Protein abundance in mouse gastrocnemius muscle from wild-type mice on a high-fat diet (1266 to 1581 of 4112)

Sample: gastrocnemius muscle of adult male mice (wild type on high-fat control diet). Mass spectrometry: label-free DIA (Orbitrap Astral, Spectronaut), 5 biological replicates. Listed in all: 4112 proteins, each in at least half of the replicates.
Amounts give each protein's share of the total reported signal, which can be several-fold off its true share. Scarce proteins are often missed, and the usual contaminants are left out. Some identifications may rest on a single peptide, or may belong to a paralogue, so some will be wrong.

* Ubac1 Ubiquitin-associated domain-containing protein 1 [19 ppm]
* Wfs1 Wolframin [19 ppm]
* Cavin3 Caveolae-associated protein 3 [19 ppm]
* Cdnf Cerebral dopamine neurotrophic factor [19 ppm]
* Gnas Guanine nucleotide-binding protein G(s) subunit alpha isoforms XLas [19 ppm]
* Agpat3 1-acyl-sn-glycerol-3-phosphate acyltransferase gamma [19 ppm]
* Tars3 Threonine--tRNA ligase 2, cytoplasmic [19 ppm]
* Tpd52l2 Tumor protein D54 [19 ppm]
* Atp6v1a V-type proton ATPase catalytic subunit A [19 ppm]
* Qars1 Glutamine--tRNA ligase [19 ppm]
* Sec61b Protein transport protein Sec61 subunit beta [19 ppm]
* Osbp Oxysterol-binding protein 1 [19 ppm]
* Snx3 Sorting nexin-3 [19 ppm]
* Usp9x Ubiquitin carboxyl-terminal hydrolase 9X [19 ppm]
* Ppp1ca Serine/threonine-protein phosphatase PP1-alpha catalytic subunit [19 ppm]
* Lasp1 LIM and SH3 domain protein 1 [19 ppm]
* Tmem11 Transmembrane protein 11, mitochondrial [19 ppm]
* Ubl5 Ubiquitin-like protein 5 [19 ppm]
* Timm8a1 Mitochondrial import inner membrane translocase subunit Tim8 A [19 ppm]
* Eif3c Eukaryotic translation initiation factor 3 subunit C [19 ppm]
* Dynll2 Dynein light chain 2, cytoplasmic [19 ppm]
* Actr2 Actin-related protein 2 [19 ppm]
* Abce1 ATP-binding cassette sub-family E member 1 [19 ppm]
* Vwa5a von Willebrand factor A domain-containing protein 5A [19 ppm]
* Rras Ras-related protein R-Ras [19 ppm]
* Actr3 Actin-related protein 3 [19 ppm]
* Atad1 Outer mitochondrial transmembrane helix translocase [19 ppm]
* Farsb Phenylalanine--tRNA ligase beta subunit [19 ppm]
* Mvp Major vault protein [19 ppm]
* Fahd1 Oxaloacetate tautomerase FAHD1, mitochondrial [19 ppm]
* Serpinf2 Alpha-2-antiplasmin [19 ppm]
* Napa Alpha-soluble NSF attachment protein [19 ppm]
* Naxd ATP-dependent (S)-NAD(P)H-hydrate dehydratase [19 ppm]
* Scn4a Sodium channel protein type 4 subunit alpha [19 ppm]
* Cops5 COP9 signalosome complex subunit 5 [19 ppm]
* Ndufaf2 NADH dehydrogenase [ubiquinone] 1 alpha subcomplex assembly factor 2 [19 ppm]
* Erbin Erbin [19 ppm]
* Lactb Serine beta-lactamase-like protein LACTB, mitochondrial [19 ppm]
* Grpel1 GrpE protein homolog 1, mitochondrial [18 ppm]
* Slc41a3 Solute carrier family 41 member 3 [18 ppm]
* Tgfbi Transforming growth factor-beta-induced protein ig-h3 [18 ppm]
* Hnrnpa1 Heterogeneous nuclear ribonucleoprotein A1 [18 ppm]
* Eri3 ERI1 exoribonuclease 3 [18 ppm]
* Sec23a Protein transport protein Sec23A [18 ppm]
* Tcerg1 Transcription elongation regulator 1 [18 ppm]
* Nap1l1 Nucleosome assembly protein 1-like 1 [18 ppm]
* Mmut Methylmalonyl-CoA mutase, mitochondrial [18 ppm]
* Bckdha 2-oxoisovalerate dehydrogenase subunit alpha, mitochondrial [18 ppm]
* Hnrnpdl Heterogeneous nuclear ribonucleoprotein D-like [18 ppm]
* Ccdc43 Coiled-coil domain-containing protein 43 [18 ppm]
* S100a13 Protein S100-A13 [18 ppm]
* Macroh2a2 Core histone macro-H2A.2 [18 ppm]
* Vps35 Vacuolar protein sorting-associated protein 35 [18 ppm]
* Aimp2 Aminoacyl tRNA synthase complex-interacting multifunctional protein 2 [18 ppm]
* Pura Transcriptional activator protein Pur-alpha [18 ppm]
* Postn Periostin [18 ppm]
* Trappc3 Trafficking protein particle complex subunit 3 [18 ppm]
* Ank3 Ankyrin-3 [18 ppm]
* Mat2a S-adenosylmethionine synthase isoform type-2 [18 ppm]
* Bltp1 Bridge-like lipid transfer protein family member 1 [18 ppm]
* Sntb2 Beta-2-syntrophin [18 ppm]
* Trip10 Cdc42-interacting protein 4 [18 ppm]
* Mcts1 Malignant T-cell-amplified sequence 1 [18 ppm]
* Timm9 Mitochondrial import inner membrane translocase subunit Tim9 [18 ppm]
* Mtap S-methyl-5'-thioadenosine phosphorylase [18 ppm]
* Ppid Peptidyl-prolyl cis-trans isomerase D [18 ppm]
* Nae1 NEDD8-activating enzyme E1 regulatory subunit [18 ppm]
* Cryz Quinone oxidoreductase [18 ppm]
* Ahnak2 AHNAK nucleoprotein 2 [18 ppm]
* Acaa1a 3-ketoacyl-CoA thiolase A, peroxisomal [18 ppm]
* Tmc6 Transmembrane channel-like protein 6 [18 ppm]
* Ssr1 Translocon-associated protein subunit alpha [18 ppm]
* Tln2 Talin-2 [18 ppm]
* Atp1b3 Sodium/potassium-transporting ATPase subunit beta-3 [18 ppm]
* Smtnl1 Smoothelin-like protein 1 [18 ppm]
* Sacm1l Phosphatidylinositol-3-phosphatase SAC1 [18 ppm]
* Ufd1 Ubiquitin recognition factor in ER-associated degradation protein 1 [18 ppm]
* Ptma Prothymosin alpha [18 ppm]
* Abhd16a Phosphatidylserine lipase ABHD16A [18 ppm]
* Col11a1 Collagen alpha-1(XI) chain [18 ppm]
* Isca2 Iron-sulfur cluster assembly 2 homolog, mitochondrial [18 ppm]
* G3bp1 Ras GTPase-activating protein-binding protein 1 [18 ppm]
* Rab5a Ras-related protein Rab-5A [18 ppm]
* Fhod1 FH1/FH2 domain-containing protein 1 [18 ppm]
* Fastkd3 FAST kinase domain-containing protein 3, mitochondrial [18 ppm]
* Ubr4 E3 ubiquitin-protein ligase UBR4 [18 ppm]
* Mcu Calcium uniporter protein, mitochondrial [18 ppm]
* Eml2 Echinoderm microtubule-associated protein-like 2 [18 ppm]
* Ctps1 CTP synthase 1 [17 ppm]
* Iqsec2 IQ motif and SEC7 domain-containing protein 2 [17 ppm]
* Myo1c Unconventional myosin-Ic [17 ppm]
* Dpysl3 Dihydropyrimidinase-related protein 3 [17 ppm]
* Eif4h Eukaryotic translation initiation factor 4H [17 ppm]
* Pdia4 Protein disulfide-isomerase A4 [17 ppm]
* Dstn Destrin [17 ppm]
* Pecam1 Platelet endothelial cell adhesion molecule [17 ppm]
* Pepd Xaa-Pro dipeptidase [17 ppm]
* Dpp3 Dipeptidyl peptidase 3 [17 ppm]
* Abcd2 ATP-binding cassette sub-family D member 2 [17 ppm]
* Rps6ka3 Ribosomal protein S6 kinase alpha-3 [17 ppm]
* Dnaja4 DnaJ homolog subfamily A member 4 [17 ppm]
* Vwa8 von Willebrand factor A domain-containing protein 8 [17 ppm]
* Eif5 Eukaryotic translation initiation factor 5 [17 ppm]
* Gfm1 Elongation factor G, mitochondrial [17 ppm]
* Rps17 Small ribosomal subunit protein eS17 [17 ppm]
* Sqor Sulfide:quinone oxidoreductase, mitochondrial [17 ppm]
* Capza1 F-actin-capping protein subunit alpha-1 [17 ppm]
* Rad23a UV excision repair protein RAD23 homolog A [17 ppm]
* Mtm1 Myotubularin [17 ppm]
* Fn3k Fructosamine-3-kinase [17 ppm]
* Arih1 E3 ubiquitin-protein ligase ARIH1 [17 ppm]
* Rcn2 Reticulocalbin-2 [17 ppm]
* Adprh ADP-ribosylhydrolase ARH1 [17 ppm]
* Sorbs2 Sorbin and SH3 domain-containing protein 2 [17 ppm]
* Ptms Parathymosin [17 ppm]
* Map1lc3b Microtubule-associated protein 1 light chain 3 beta [17 ppm]
* Acss1 Acetyl-coenzyme A synthetase 2-like, mitochondrial [17 ppm]
* Amer2 APC membrane recruitment protein 2 [17 ppm]
* Kif5b Kinesin-1 heavy chain [17 ppm]
* Ctbp1 C-terminal-binding protein 1 [17 ppm]
* Nek7 Serine/threonine-protein kinase Nek7 [17 ppm]
* Timm10 Mitochondrial import inner membrane translocase subunit Tim10 [17 ppm]
* Atad3a ATPase family AAA domain-containing protein 3A [17 ppm]
* Cand1 Cullin-associated NEDD8-dissociated protein 1 [17 ppm]
* Ap2a1 AP-2 complex subunit alpha-1 [17 ppm]
* Uchl1 Ubiquitin carboxyl-terminal hydrolase isozyme L1 [17 ppm]
* Dglucy D-glutamate cyclase, mitochondrial [17 ppm]
* Thtpa Thiamine-triphosphatase [17 ppm]
* Ablim2 Actin-binding LIM protein 2 [17 ppm]
* Rexo2 Oligoribonuclease, mitochondrial [17 ppm]
* Rbx1 E3 ubiquitin-protein ligase RBX1 [17 ppm]
* Tardbp TAR DNA-binding protein 43 [17 ppm]
* Svil Supervillin [16 ppm]
* Nudt2 Bis(5'-nucleosyl)-tetraphosphatase [asymmetrical] [16 ppm]
* Fn1 Fibronectin [16 ppm]
* Fxn Frataxin, mitochondrial [16 ppm]
* Prkacb cAMP-dependent protein kinase catalytic subunit beta [16 ppm]
* Aprt Adenine phosphoribosyltransferase [16 ppm]
* Prkcsh Glucosidase 2 subunit beta [16 ppm]
* Dnajb5 DnaJ homolog subfamily B member 5 [16 ppm]
* Epb41 Protein 4.1 [16 ppm]
* Mccc2 Methylcrotonoyl-CoA carboxylase beta chain, mitochondrial [16 ppm]
* Acacb Acetyl-CoA carboxylase 2 [16 ppm]
* RtcA RNA 3'-terminal phosphate cyclase [16 ppm]
* Eif3h Eukaryotic translation initiation factor 3 subunit H [16 ppm]
* Cars1 Cysteine--tRNA ligase, cytoplasmic [16 ppm]
* Ddx39a ATP-dependent RNA helicase DDX39A [16 ppm]
* Ucp3 Putative mitochondrial transporter UCP3 [16 ppm]
* Trim54 Tripartite motif-containing protein 54 [16 ppm]
* Apmap Adipocyte plasma membrane-associated protein [16 ppm]
* Fam136a Protein FAM136A [16 ppm]
* Map2k3 Dual specificity mitogen-activated protein kinase kinase 3 [16 ppm]
* Scn1b Sodium channel regulatory subunit beta-1 [16 ppm]
* Mtpn Myotrophin [16 ppm]
* Pter N-acetyltaurine hydrolase [16 ppm]
* mt-Nd2 NADH-ubiquinone oxidoreductase chain 2 [16 ppm]
* Sirt2 NAD-dependent protein deacetylase sirtuin-2 [16 ppm]
* Csnk2a1 Casein kinase II subunit alpha [16 ppm]
* Nefh Neurofilament heavy polypeptide [16 ppm]
* Ephx1 Epoxide hydrolase 1 [16 ppm]
* Mrps27 Small ribosomal subunit protein mS27 [16 ppm]
* Rtn4ip1 NAD(P)H oxidoreductase RTN4IP1, mitochondrial [16 ppm]
* Abcb8 Mitochondrial potassium channel ATP-binding subunit [16 ppm]
* Syngr2 Synaptogyrin-2 [16 ppm]
* Pfdn6 Prefoldin subunit 6 [16 ppm]
* Shmt2 Serine hydroxymethyltransferase, mitochondrial [16 ppm]
* Skic2 Superkiller complex protein 2 [16 ppm]
* Gpt2 Alanine aminotransferase 2 [16 ppm]
* Lamp1 Lysosome-associated membrane glycoprotein 1 [16 ppm]
* Lars1 Leucine--tRNA ligase, cytoplasmic [16 ppm]
* Ankrd35 Ankyrin repeat domain 35 [16 ppm]
* Pafah1b2 Platelet-activating factor acetylhydrolase IB subunit alpha2 [16 ppm]
* Nucb1 Nucleobindin-1 [16 ppm]
* Scrn2 Secernin-2 [16 ppm]
* Ptgr3 Prostaglandin reductase-3 [16 ppm]
* Hnrnpc Heterogeneous nuclear ribonucleoproteins C1/C2 [16 ppm]
* Abhd11 sn-1-specific diacylglycerol lipase ABHD11 [16 ppm]
* Mlf1 Myeloid leukemia factor 1 [15 ppm]
* Psme2 Proteasome activator complex subunit 2 [15 ppm]
* Ube3a Ubiquitin-protein ligase E3A [15 ppm]
* Cilp2 Cartilage intermediate layer protein 2 [15 ppm]
* Ppme1 Protein phosphatase methylesterase 1 [15 ppm]
* Myh15 Myosin, heavy chain 15 [15 ppm]
* Synj2bp Synaptojanin-2-binding protein [15 ppm]
* Psmd5 26S proteasome non-ATPase regulatory subunit 5 [15 ppm]
* Psip1 PC4 and SFRS1-interacting protein [15 ppm]
* Dctn3 Dynactin subunit 3 [15 ppm]
* Slmap Sarcolemmal membrane-associated protein [15 ppm]
* Csde1 Cold shock domain-containing protein E1 [15 ppm]
* Hnrnpm Heterogeneous nuclear ribonucleoprotein M [15 ppm]
* Spag9 C-Jun-amino-terminal kinase-interacting protein 4 [15 ppm]
* Armt1 Damage-control phosphatase ARMT1 [15 ppm]
* Ric1 Guanine nucleotide exchange factor subunit RIC1 [15 ppm]
* Inmt Indolethylamine N-methyltransferase [15 ppm]
* Metap2 Methionine aminopeptidase 2 [15 ppm]
* Slc2a4 Solute carrier family 2, facilitated glucose transporter member 4 [15 ppm]
* Apip Methylthioribulose-1-phosphate dehydratase [15 ppm]
* Ap2m1 AP-2 complex subunit mu [15 ppm]
* Nedd4 E3 ubiquitin-protein ligase NEDD4 [15 ppm]
* Q8VE95 UPF0598 protein C8orf82 homolog [15 ppm]
* Eif4g2 Eukaryotic translation initiation factor 4 gamma 2 [15 ppm]
* Marf1 Meiosis regulator and mRNA stability factor 1 [15 ppm]
* Hmgcl Hydroxymethylglutaryl-CoA lyase, mitochondrial [15 ppm]
* Tspan8 Tetraspanin-8 [15 ppm]
* Napg Gamma-soluble NSF attachment protein [15 ppm]
* Nfu1 NFU1 iron-sulfur cluster scaffold homolog, mitochondrial [15 ppm]
* Ipo7 Importin-7 [15 ppm]
* Bcam Basal cell adhesion molecule [15 ppm]
* Xirp2 Xin actin-binding repeat-containing protein 2 [15 ppm]
* Eif3d Eukaryotic translation initiation factor 3 subunit D [15 ppm]
* S100a11 Protein S100-A11 [15 ppm]
* Hdhd5 Haloacid dehalogenase-like hydrolase domain-containing 5 [15 ppm]
* Popdc1 Popeye domain-containing protein 1 [15 ppm]
* Arpc2 Actin-related protein 2/3 complex subunit 2 [15 ppm]
* Nfs1 Cysteine desulfurase [15 ppm]
* Fermt2 Fermitin family homolog 2 [15 ppm]
* Rbbp9 Serine hydrolase RBBP9 [15 ppm]
* Mtx1 Metaxin-1 [15 ppm]
* Aco1 Cytoplasmic aconitate hydratase [15 ppm]
* Npepl1 Probable aminopeptidase NPEPL1 [15 ppm]
* Eif3b Eukaryotic translation initiation factor 3 subunit B [15 ppm]
* Ccdc124 Coiled-coil domain-containing protein 124 [15 ppm]
* Vbp1 Prefoldin subunit 3 [15 ppm]
* Metap1 Methionine aminopeptidase 1 [15 ppm]
* Mbnl1 Muscleblind-like protein 1 [15 ppm]
* Vps26a Vacuolar protein sorting-associated protein 26A [15 ppm]
* Timm50 Mitochondrial import inner membrane translocase subunit TIM50 [15 ppm]
* Tars1 Threonine--tRNA ligase 1, cytoplasmic [14 ppm]
* Pcyt2 Ethanolamine-phosphate cytidylyltransferase [14 ppm]
* Strn3 Striatin-3 [14 ppm]
* Utrn Utrophin [14 ppm]
* Nomo1 BOS complex subunit NOMO1 [14 ppm]
* Ppp2r5a Serine/threonine-protein phosphatase 2A 56 kDa regulatory subunit alpha isoform [14 ppm]
* B2m Beta-2-microglobulin [14 ppm]
* H1-3 Histone H1.3 [14 ppm]
* Lamp2 Lysosome-associated membrane glycoprotein 2 [14 ppm]
* Set Protein SET [14 ppm]
* Ddx17 Probable ATP-dependent RNA helicase DDX17 [14 ppm]
* Naa15 N-alpha-acetyltransferase 15, NatA auxiliary subunit [14 ppm]
* Pmpca Mitochondrial-processing peptidase subunit alpha [14 ppm]
* Mt-Cyb Cytochrome b [14 ppm]
* Ufm1 Ubiquitin-fold modifier 1 [14 ppm]
* Mapkapk2 MAP kinase-activated protein kinase 2 [14 ppm]
* Gstm4 Glutathione S-transferase Mu 4 [14 ppm]
* Mri1 Methylthioribose-1-phosphate isomerase [14 ppm]
* Hook3 Protein Hook homolog 3 [14 ppm]
* Ccdc134 Coiled-coil domain-containing protein 134 [14 ppm]
* Stoml2 Stomatin-like protein 2, mitochondrial [14 ppm]
* Etf1 Eukaryotic peptide chain release factor subunit 1 [14 ppm]
* Lrrk2 Leucine-rich repeat serine/threonine-protein kinase 2 [14 ppm]
* Tmed9 Transmembrane emp24 domain-containing protein 9 [14 ppm]
* H6pd GDH/6PGL endoplasmic bifunctional protein [14 ppm]
* Pacsin2 Protein kinase C and casein kinase substrate in neurons protein 2 [14 ppm]
* Gstz1 Maleylacetoacetate isomerase [14 ppm]
* Arl8a ADP-ribosylation factor-like protein 8A [14 ppm]
* Smim20 Small integral membrane protein 20 [14 ppm]
* Gcdh Glutaryl-CoA dehydrogenase, mitochondrial [14 ppm]
* Ptges2 Prostaglandin E synthase 2 [14 ppm]
* Higd1a HIG1 domain family member 1A, mitochondrial [14 ppm]
* Mat2b Methionine adenosyltransferase 2 subunit beta [14 ppm]
* Ptrhd1 Putative peptidyl-tRNA hydrolase PTRHD1 [14 ppm]
* Eif3l Eukaryotic translation initiation factor 3 subunit L [14 ppm]
* Lyrm4 LYR motif-containing protein 4 [14 ppm]
* Pla2g12a Group XIIA secretory phospholipase A2 [14 ppm]
* Hnrnpl Heterogeneous nuclear ribonucleoprotein L [14 ppm]
* Timm8b Mitochondrial import inner membrane translocase subunit Tim8 B [14 ppm]
* Ddx19a ATP-dependent RNA helicase DDX19A [14 ppm]
* Ubxn6 UBX domain-containing protein 6 [14 ppm]
* Hmox2 Heme oxygenase 2 [14 ppm]
* Ppic Peptidyl-prolyl cis-trans isomerase C [14 ppm]
* Cav3 Caveolin-3 [14 ppm]
* Kcnj11 ATP-sensitive inward rectifier potassium channel 11 [14 ppm]
* Kyat3 Kynurenine--oxoglutarate transaminase 3 [14 ppm]
* Bpnt1 3'(2'),5'-bisphosphate nucleotidase 1 [14 ppm]
* Preb Guanine nucleotide-exchange factor SEC12 [14 ppm]
* Pabpc1 Polyadenylate-binding protein 1 [14 ppm]
* Derl1 Derlin-1 [14 ppm]
* Tom1l2 TOM1-like protein 2 [14 ppm]
* Atp6v1b2 V-type proton ATPase subunit B, brain isoform [14 ppm]
* Usp47 Ubiquitin carboxyl-terminal hydrolase 47 [14 ppm]
* Anp32b Acidic leucine-rich nuclear phosphoprotein 32 family member B [14 ppm]
* Srsf1 Serine/arginine-rich splicing factor 1 [14 ppm]
* Ppp5c Serine/threonine-protein phosphatase 5 [14 ppm]
* Bckdhb 2-oxoisovalerate dehydrogenase subunit beta, mitochondrial [13 ppm]
* Micos10 MICOS complex subunit Mic10 [13 ppm]
* Anxa1 Annexin A1 [13 ppm]
* Dhrs11 Dehydrogenase/reductase SDR family member 11 [13 ppm]
* Rps29 Small ribosomal subunit protein uS14 [13 ppm]
* Slc12a2 Solute carrier family 12 member 2 [13 ppm]
* Acsl3 Fatty acid CoA ligase Acsl3 [13 ppm]
* Mtx2 Metaxin-2 [13 ppm]
* Tomm5 Mitochondrial import receptor subunit TOM5 homolog [13 ppm]
* Bag6 Large proline-rich protein BAG6 [13 ppm]
* F13a1 Coagulation factor XIII A chain [13 ppm]
* Fmo5 Flavin-containing monooxygenase 5 [13 ppm]
* Tomm70 Mitochondrial import receptor subunit TOM70 [13 ppm]
* Lpp Lipoma-preferred partner homolog [13 ppm]
* Elavl1 ELAV-like protein 1 [13 ppm]
* Eif2a Eukaryotic translation initiation factor 2A [13 ppm]
* Fitm2 Acyl-coenzyme A diphosphatase FITM2 [13 ppm]
* Rida 2-iminobutanoate/2-iminopropanoate deaminase [13 ppm]
* Myl9 Myosin regulatory light polypeptide 9 [13 ppm]
* Gpcpd1 Glycerophosphocholine phosphodiesterase GPCPD1 [13 ppm]
* Prkag3 5'-AMP-activated protein kinase subunit gamma-3 [13 ppm]
* Rpl32 Large ribosomal subunit protein eL32 [13 ppm]
* Pcyox1 Prenylcysteine oxidase 1 [13 ppm]
* Bckdk Branched-chain alpha-ketoacid dehydrogenase kinase [13 ppm]
* Rpl36a Large ribosomal subunit protein eL42 [13 ppm]
* Asb2 Ankyrin repeat and SOCS box protein 2 [13 ppm]
* Ctnnd1 Catenin delta-1 [13 ppm]
* Plaa Phospholipase A-2-activating protein [13 ppm]
* Ghitm Growth hormone-inducible transmembrane protein [13 ppm]
* Cox20 Cytochrome c oxidase assembly protein COX20, mitochondrial [13 ppm]
* Spta1 Spectrin alpha chain, erythrocytic 1 [13 ppm]
* Ddx6 Probable ATP-dependent RNA helicase DDX6 [13 ppm]
* Lhpp Phospholysine phosphohistidine inorganic pyrophosphate phosphatase [13 ppm]